== ptpn23a Protein tyrosine phosphatase, non-receptor type 23, a in Danio rerio ==

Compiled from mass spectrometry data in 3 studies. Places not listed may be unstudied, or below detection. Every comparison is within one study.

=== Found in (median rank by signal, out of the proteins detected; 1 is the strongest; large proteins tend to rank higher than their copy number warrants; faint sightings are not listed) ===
sperm	rank 700 of 4700 (1 study)
larval trunk	rank 3300 of 6800 (1 study)
PAC2 cells	rank 3700 of 6400 (1 study)